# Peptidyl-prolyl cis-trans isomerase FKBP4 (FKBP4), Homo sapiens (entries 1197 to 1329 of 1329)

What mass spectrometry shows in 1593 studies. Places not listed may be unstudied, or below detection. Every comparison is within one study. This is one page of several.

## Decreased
• long-term estrogen deprivation vs parental regular medium [human MCF7 breast cancer cells]: 1.6× (n=3)
• palbociclib (7 days) vs DMSO, in serum-containing medium [human MDA-MB-231 breast cancer cells]: 1.4× (n=2)
• formalin-fixed paraffin-embedded vs fresh frozen preservation [WHO grade I meningioma tumour tissue from patients]: 2.1× (n=8)
• wild-type COX4I1 cDNA vs empty vector [mitochondria isolated from COX4I1-knockout human MOLM-13 leukemia cells]: 1.3× (n=3)
• differentiation time point 10 vs time point 1 [human iPSC-derived patterned motor neurons]: 1.9× (n=2)
• neural progenitor cells vs pluripotent stem cells [neural progenitor cells differentiated from human induced pluripotent stem cells vs human induced pluripotent stem cells]: 2.1× (n=6)
• day 21 neural stem cells vs day 0 iPSCs [3D neural stem cell spheroids derived from human SBAD2 iPSCs by neural induction vs human SBAD2 induced pluripotent stem cells]: 2.4× (n=5)
• PC3 prostate cancer cells vs benign RWPE-1 cells, both in MEM [human PC3 prostate cancer cells vs human RWPE-1 benign prostate epithelial cells]: 1.5× (n=3)
• doxycycline-induced EWSR1-FLI1 knockdown vs untreated [human RD-ES Ewing sarcoma cells with doxycycline-inducible EWSR1-FLI1 shRNA]: 1.6× (n=3)
• day 3 vs day 0 of neuronal induction, 2D culture [human ReNcell neural stem cells differentiated into neurons]: 1.7× (n=2)
• day 8 vs day 0 of neuronal induction, 2D culture [human ReNcell neural stem cells differentiated into neurons]: 1.7× (n=2)
• day 18 vs day 0 of neuronal induction, 2D culture [human ReNcell neural stem cells differentiated into neurons]: 1.8× (n=2)
• day 3 vs day 0 of neuronal induction, 3D culture [human ReNcell neural stem cells differentiated into neurons]: 1.4× (n=2); this study has 2 more such comparisons
• palbociclib 6 days vs 2 days [human RPE1 cells arrested in G1 with palbociclib]: 1.4× (n=3)
• retinoic acid (7 days) vs vehicle [human SH-SY5Y neuroblastoma cells]: 2.3× (n=3)
• differentiated vs undifferentiated, wild type [human SH-SY5Y neuroblastoma cells]: 1.9× (n=3)
• retinoic acid in 10% FBS for 6 days vs undifferentiated [human SH-SY5Y neuroblastoma cells]: 1.6× (n=3)
• 8 days vs 0 min of differentiation [human pluripotent stem cells differentiating into cerebral organoids]: 1.3× (n=4)
• SW620 vs SW480 cells [human SW620 colorectal adenocarcinoma cells vs human SW480 colorectal adenocarcinoma cells]: 1.9× (n=3)
• PMA-differentiated M0 macrophages vs undifferentiated THP-1 monocytes [PMA-differentiated human THP-1 macrophages vs human THP-1 cells]: 1.5× (n=3)
• DON vs untreated [human U1 promonocytic cells latently infected with HIV-1]: 1.3× (n=3)
• DON plus prostratin vs untreated [human U1 promonocytic cells latently infected with HIV-1]: 1.3× (n=3)
• U266 EVs vs MM.1s EVs [extracellular vesicles from human U266 multiple myeloma cells vs extracellular vesicles from human MM.1s multiple myeloma cells]: 2.9× (n=3)
• TNF plus Smac mimetic plus IDN-6556 (3 h) vs untreated [culture supernatant of human U937 cells]: 1.8× (n=4)
• DON plus prostratin vs untreated [human U937 promonocytic cells]: 1.3× (n=3)

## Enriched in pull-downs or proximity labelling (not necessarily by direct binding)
• FLAG-AK2 pull-down vs empty vector pull-down, both SDA crosslinked in cells [anti-FLAG pull-downs from human 293 cells transfected with FLAG-AK2 vs anti-FLAG pull-downs from human 293 cells transfected with empty vector]: 2.9× (n=3)
• anti-PP4C vs IgG, control shRNA [immunoprecipitates from human 59M ovarian cancer cells]: 4× (n=3)
• APEX-KCNK3 pull-down vs YFP or empty-vector control [streptavidin pull-downs of biotinylated proteins from human cells expressing APEX constructs]: quantified only in APEX-KCNK3 (n=3)
• RAF1-TurboID vs GFP-TurboID, both in full medium [streptavidin pull-downs of biotinylated proteins from human cells with doxycycline-inducible TurboID fusions]: 2.4× (n=3)
• RAF1-TurboID vs GFP-TurboID, both amino acid starved for 30 min [streptavidin pull-downs of biotinylated proteins from human cells with doxycycline-inducible TurboID fusions]: 3.2× (n=3)
• RAF1 K375M-TurboID vs GFP-TurboID, both in full medium [streptavidin pull-downs of biotinylated proteins from human cells with doxycycline-inducible TurboID fusions]: 8.9× (n=3)
• RAF1 K375M-TurboID vs GFP-TurboID, both serum starved for 20 h [streptavidin pull-downs of biotinylated proteins from human cells with doxycycline-inducible TurboID fusions]: 6.7× (n=3); this study has 4 more such comparisons
• APEX2-ILK induced vs not induced [streptavidin pull-downs of BN2-labeled proteins from human cells with doxycycline-inducible APEX2-ILK]: 2.9× (n=3)
• NDUFA9 pull-down vs mitochondrial-targeted control, empty vector, DMSO [streptavidin pull-downs of mitochondrial fractions from human cultured cells expressing TurboID (BF) fusions]: 2.4× (n=3)
• ATP5A pull-down vs mitochondrial-targeted control, empty vector, DMSO [streptavidin pull-downs of mitochondrial fractions from human cultured cells expressing TurboID (BF) fusions]: 3.5× (n=3)
• METTL3-BirA* (C-terminal) pull-down vs BirA* alone [streptavidin BioID pull-downs from human HEK293 T-REx Flp-In cells]: 13× (n=4)
• METTL3-BirA* (C-terminal) pull-down vs NLS-BirA* [streptavidin BioID pull-downs from human HEK293 T-REx Flp-In cells]: 77× (n=4)
• PB2-FLAG virus pull-down vs untagged virus pull-down, in wild-type cells [anti-FLAG pull-downs from human haploid cells infected with influenza A/PR8 virus]: quantified only in WT cells, PB2-FLAG (n=9)
• RBM42-APEX2 pull-down vs parental control without APEX2, untreated [streptavidin pull-downs of biotinylated nuclear proteins from human HCT116 cells]: quantified only in RBM42-APEX2 untreated (n=3)
• RBM42-APEX2 pull-down vs parental control without APEX2, both etoposide-treated [streptavidin pull-downs of biotinylated nuclear proteins from human HCT116 cells]: quantified only in RBM42-APEX2 etoposide (n=3)
• HUWE1 pull-down vs IgG control, parental cells [immunoprecipitates from parental human HCT116 cells]: quantified only in Parental HUWE1 IP (n=3)
• HUWE1 pull-down vs IgG control, HUWE1-WT cells [immunoprecipitates from human HCT116 cells with the wild-type HUWE1 cysteine re-introduced at the endogenous locus]: 5.4× (n=3)
• PP1alpha pull-down vs GFP alone [Strep-Tactin pull-downs from human HEK293 Flp-In T-REx cells stably expressing Strep-HA tagged bait proteins]: 6.1× (n=3)
• APEX2-CFTR WT pull-down vs non-transfected cells [streptavidin pull-downs of biotinylated proteins from human HEK293 cells]: 19× (n=3)
• 10 µM P4:30 probe vs DMSO without probe [streptavidin pull-downs of probe-labeled proteins from HEK293 cell lysate]: 2.5× (n=4, technical repeats)
• hydroxylamine-treated (S-palmitoylated protein enrichment) vs no hydroxylamine control [acyl-biotin exchange streptavidin pull-downs from human HEK293 cells]: 6.6× (n=4)
• GFP-TRIB2 pull-down vs GFP alone [anti-GFP pull-downs from human HEK293T cells transiently expressing GFP-fusion proteins]: 6.6× (n=3)
• APEX2-SEC12 vs APEX2 alone, in parental cells [human 293T cells expressing APEX2 alone or APEX2-tagged ER exit site components]: 74× (n=4)
• APEX2-SEC13 vs APEX2 alone, in parental cells [human 293T cells expressing APEX2 alone or APEX2-tagged ER exit site components]: 10× (n=4)
• APEX2-SEC23B vs APEX2 alone, in parental cells [human 293T cells expressing APEX2 alone or APEX2-tagged ER exit site components]: 8.7× (n=4)
• APEX2-SEC24A vs APEX2 alone, in parental cells [human 293T cells expressing APEX2 alone or APEX2-tagged ER exit site components]: 11× (n=4); this study has 10 more such comparisons
• PSMC2-BirA* pull-down vs BirA* alone [streptavidin pull-downs from human HEK293T (Flp-In T-REx 293) cells with tetracycline-induced expression of the biotin ligase BirA*, grown with biotin]: 6.8× (n=4)
• IRE1β-TurboID vs V5-TurboID control, both with DMSO [streptavidin pull-downs of biotinylated proteins from human HMC-1.2 mast cell leukemia cells expressing IRE1β-TurboID vs streptavidin pull-downs of biotinylated proteins from human HMC-1.2 mast cell leukemia cells expressing V5-TurboID]: quantified only in IRE1b DMSO (n=3)
• IRE1β-TurboID vs V5-TurboID control, both with tunicamycin [streptavidin pull-downs of biotinylated proteins from human HMC-1.2 mast cell leukemia cells expressing IRE1β-TurboID vs streptavidin pull-downs of biotinylated proteins from human HMC-1.2 mast cell leukemia cells expressing V5-TurboID]: quantified only in IRE1b TM (n=3)
• UltraID-MALT1 wild type vs UltraID-P2A-MALT1 control [streptavidin pull-downs of biotin-labelled proteins from MALT1-knockout Jurkat cells reconstituted with UltraID constructs]: quantified only in UltraID-MALT1 wt (n=3)
• UltraID-MALT1 R518A vs UltraID-P2A-MALT1 control [streptavidin pull-downs of biotin-labelled proteins from MALT1-knockout Jurkat cells reconstituted with UltraID constructs]: quantified only in UltraID-MALT1 R518A (n=3)
• ERα BAR vs no-primary-antibody control [BAR pull-downs from human MCF7 cells]: 7× (n=3)
• BirA*-KRasG12V pull-down vs BirA* alone, cells on plastic dishes [streptavidin pull-downs from a human pancreatic cell line (KP4, Suit-2 or h6c7) expressing BirA* constructs]: 5.4× (n=3)
• GFP-WDR34 full-length pull-down vs GFP alone [anti-GFP pull-downs from human hTERT-RPE1 WDR34-knockout cells stably expressing GFP-tagged proteins]: 5.5× (n=2)
• GFP-WDR34 wild type pull-down vs GFP alone [GFP-Trap pull-downs from human RPE1 WDR34 knockout cells stably expressing GFP-tagged proteins]: 2.7× (n=2)
• APEX2-CCNF biotinylation with biotin-phenol vs without biotin-phenol [streptavidin pull-downs from human SH-SY5Y cells stably expressing myc-APEX2-CCNF]: 19× (n=3)
• TRF2 ChIP vs IgG ChIP [anti-telomere-factor ChIP pull-downs of crosslinked chromatin from human U2OS cells]: 560× (n=4)
• TRF2 ChIP vs IgG ChIP [anti-TRF2 ChIP from crosslinked human U2OS cells vs anti-IgG ChIP from crosslinked human U2OS cells]: 450× (n=4)

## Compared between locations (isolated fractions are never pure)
• embryonal carcinoma cells vs foreskin fibroblasts [Homo sapiens]: 25× higher (n=3)
• primary adipocytes vs stromal vascular fraction [Homo sapiens]: 2.1× lower (n=7)
• heparin cation exchange peak vs protein extract [guanidine-HCl extracts of thoracic aortic aneurysm tissue from patients]: 2.5× higher (n=4)
• immune-enriched vs tumor-enriched cellular neighborhood [archival FFPE triple-negative breast cancer tissue, laser-microdissected cellular neighborhoods]: 1.8× lower (n=4)
• cancer-associated fibroblasts vs cancer cell lines [Homo sapiens]: 2.3× lower (n=3)
• nucleus vs cytosol, resting cells [Homo sapiens CD4+ T cells]: 2.7× lower (n=3)
• membrane/organelle fraction vs cytosol, resting cells [Homo sapiens CD4+ T cells]: 2.3× lower (n=3)
• isolated cerebral vessels vs bulk cortical tissue [cortical brain tissue of healthy adult humans]: 5.5× lower (n=4)
• nucleus vs cytoplasm in mock-infected cells [Homo sapiens cultured cells]: 4.9× lower (n=4)
• cultured fibroblasts vs cultured keratinocytes [Homo sapiens]: 2.4× lower (n=5)
• supermeres vs extracellular vesicle pellet, 2D culture [conditioned medium of human DiFi colorectal cancer cells]: 3.7× higher (n=3)
• supermeres vs extracellular vesicle pellet, 3D culture [conditioned medium of human DiFi colorectal cancer cells]: 2.3× lower (n=3)
• embryonic stem cells vs foreskin fibroblasts [Homo sapiens]: 5.1× higher (n=3)
• FOXJ1-positive vs FOXJ1-negative epithelium [laser-microdissected epithelial cells from human fallopian tube lesions and high-grade serous carcinoma]: 1.6× lower (n=25)
• fibroblasts vs embryonic stem cells [Homo sapiens]: 6.9× lower (n=3)
• fibroblasts vs iPSCs [Homo sapiens]: 2.1× lower (n=3)
• foreskin fibroblasts vs H9 embryonic stem cells [Homo sapiens]: 1.8× lower (n=3)
• foreskin fibroblasts vs HS980 embryonic stem cells [Homo sapiens]: 1.9× lower (n=3)
• nuclear vs cytoplasmic fraction, mock-infected [Homo sapiens foreskin fibroblasts]: 6.2× lower (n=3)
• immortalized HCMEC/D3 cells vs primary HBMVEC [Homo sapiens]: 1.7× higher (n=3)
• nuclear fraction vs cytoplasmic fraction [Homo sapiens HEK293F cells]: 8.4× lower (n=4)
• microsomes vs cell lysate [human HEK293T cells expressing cleavable epitope-tagged REEP5]: 1.5× lower (n=3)
• microsomes vs cell lysate [human HEK293T cells expressing cleavable epitope-tagged SEC61b]: 1.8× lower (n=3)
• HepG2 cells vs PH5CH hepatocytes [Homo sapiens]: 1.9× lower (n=3)
• HLE cells vs PH5CH hepatocytes [Homo sapiens]: 1.7× lower (n=3)
• Huh-7 Lunet hepatoma cells vs HEK293 cells [Homo sapiens]: 1.7× lower (n=4)
• HUVECs vs iPSCs [Homo sapiens]: 1.8× lower (n=3)
• KURAMOCHI vs NIHOVCAR3 cells [Homo sapiens]: 1.6× lower (n=6)
• KURAMOCHI vs CAOV3 cells [Homo sapiens]: 3.5× lower (n=6)
• low-density vs normal-density neutrophils, both from G-CSF-treated donors [Homo sapiens]: 2.7× higher (n=6)
• monocytes vs CD8+ T cells [Homo sapiens]: 1.7× lower (n=4)
• nucleus vs whole cell input [human neural stem cells]: 3.4× lower (n=4)
• nucleus vs cytosol [human neural stem cells]: 4.2× lower (n=4)
• stroma vs tumor epithelium [Homo sapiens]: 3.9× lower (n=15)
• PC3 vs 22RV1 cells, both vehicle controls in full medium [Homo sapiens]: 1.5× higher (n=2)
• RKO cells vs iPSCs [Homo sapiens]: 2.1× higher (n=3)
• small extracellular vesicles vs cell lysate [human SW480 colorectal cancer cells]: 2.1× lower (n=3)
• large extracellular vesicles vs cell lysate [human SW480 colorectal cancer cells]: 1.6× lower (n=3)
• small extracellular vesicles vs cell lysate [human SW620 colorectal cancer cells]: 3.8× lower (n=3)
• large extracellular vesicles vs cell lysate [human SW620 colorectal cancer cells]: 2.3× lower (n=3)
• small membrane-bound remnants vs cell lysate [human SW620 colorectal cancer cells]: 1.5× lower (n=3)

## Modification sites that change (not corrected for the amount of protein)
• K108 acetylation (Q02790): HDAC3 knockout with catalytically inactive HDAC3 vs wild type [human HAP1 cells]: 1.6× lower (n=3)
• K213 acetylation (Q02790): MS-275 (3 µM, 24 h) vs untreated [human HAP1 cells]: 1.4× higher (n=3)
• K213 acetylation (Q02790): HDAC3 knockout with catalytically inactive HDAC3 vs wild type [human HAP1 cells]: 1.3× lower (n=3)
• K222 acetylation (Q02790): HDAC3 knockout with catalytically inactive HDAC3 vs wild type [human HAP1 cells]: 1.6× lower (n=3)
• K250 acetylation (Q02790): HDAC3 knockout with catalytically inactive HDAC3 vs wild type [human HAP1 cells]: 2× lower (n=3)
• K282 acetylation (Q02790): HDAC3 knockout with catalytically inactive HDAC3 vs wild type [human HAP1 cells]: 1.4× lower (n=3)
• K35 acetylation (Q02790): HDAC3 knockout with catalytically inactive HDAC3 vs wild type [human HAP1 cells]: 1.9× lower (n=3)
• K354 acetylation (Q02790): HDAC3 knockout with catalytically inactive HDAC3 vs wild type [human HAP1 cells]: 1.8× lower (n=3)
• K387 acetylation (Q02790): HDAC3 knockout with catalytically inactive HDAC3 vs wild type [human HAP1 cells]: 1.5× lower (n=3)
• K390 acetylation (Q02790): HDAC3 knockout with catalytically inactive HDAC3 vs wild type [human HAP1 cells]: 1.8× lower (n=3)
• K409 acetylation (Q02790): HDAC3 knockout with catalytically inactive HDAC3 vs wild type [human HAP1 cells]: 1.4× lower (n=3)
• K424 acetylation (Q02790): HDAC3 knockout with catalytically inactive HDAC3 vs wild type [human HAP1 cells]: 1.5× lower (n=3)
• K441 acetylation (Q02790): HDAC3 knockout with catalytically inactive HDAC3 vs wild type [human HAP1 cells]: 2× lower (n=3)
• K76 acetylation (Q02790): HDAC3 knockout with catalytically inactive HDAC3 vs wild type [human HAP1 cells]: 1.6× lower (n=3)
• S15 phosphorylation (Q02790): vvDD-IL2 vaccinia virus infection vs mock [human PANC-1 pancreatic carcinoma cells]: 1.7× higher (n=4)
• S258 phosphorylation (Q02790): copanlisib plus subasumstat (24 h) vs vehicle control (24 h) [human pancreatic ductal adenocarcinoma cells]: 1.6× higher (n=3)
• S451 phosphorylation (Q02790): MRTX1257 (24 h) vs DMSO [human MIA PaCa-2 pancreatic cancer cells]: 2.6× higher (n=4)
• S451 phosphorylation (Q02790): vvDD-IL2 vaccinia virus infection vs mock [human PANC-1 pancreatic carcinoma cells]: 1.6× higher (n=4)
• S451 phosphorylation (Q02790): ionizing irradiation vs untreated, urea lysis [human U2OS osteosarcoma cells]: 9.5× higher (n=3)
• S451 phosphorylation (Q02790): ionizing irradiation vs untreated, RNA-Bee lysis [human U2OS osteosarcoma cells]: 14× higher (n=3)
• S453 phosphorylation (Q02790): vvDD-IL2 vaccinia virus infection vs mock [human PANC-1 pancreatic carcinoma cells]: 1.4× higher (n=4)
• S453 phosphorylation (Q02790): DYRK1A(WT)-SFB overexpression vs parental [human RPE-1 retinal pigment epithelial cells]: 1.4× lower (n=4)
• T436 phosphorylation (Q02790): USP7 inhibitor (4 h) vs untreated [human retinal pigment epithelial cells]: 1.8× higher (n=2)
• T436 phosphorylation (Q02790): okadaic acid vs untreated [human retinal pigment epithelial cells]: 3.8× higher (n=3)
• T438 phosphorylation (Q02790): 10% serum (10 min) vs untreated [human HaCaT cells]: 13× lower (n=4)
• Y411 tyrosine phosphorylation (Q02790): 3-IB-PP1 (15 min) vs DMSO [human TMD8 B-cell lymphoma cells expressing analog-sensitive CSK-T266G]: 1.6× lower (n=2)
• Y411 tyrosine phosphorylation (Q02790): 3-IB-PP1 (120 min) vs DMSO [human TMD8 B-cell lymphoma cells expressing analog-sensitive CSK-T266G]: 2.3× lower (n=2)
• Y411 tyrosine phosphorylation (Q02790): CSK inhibitor (15 min) vs DMSO [human TMD8 B-cell lymphoma cells]: 2.6× lower (n=3)
• Y411 tyrosine phosphorylation (Q02790): CSK inhibitor (120 min) vs DMSO [human TMD8 B-cell lymphoma cells]: 4.5× lower (n=3)